**LDBPK_365470, Glycosyl hydrolase, putative in Leishmania donovani**

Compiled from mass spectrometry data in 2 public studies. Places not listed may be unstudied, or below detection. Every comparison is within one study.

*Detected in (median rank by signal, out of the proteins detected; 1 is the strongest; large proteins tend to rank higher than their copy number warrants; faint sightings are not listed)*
  cultured cells [no. 3000 of 5800 (2 studies, 2600 to 3400)]

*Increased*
  Leishmania donovani ornithine decarboxylase deletion (del-odc) promastigotes | 24 h putrescine starvation vs putrescine-supplemented 0 h | 1.3x (n=3)
  Leishmania donovani ornithine decarboxylase deletion (del-odc) promastigotes | 48 h putrescine starvation vs putrescine-supplemented 0 h | 1.6x (n=3)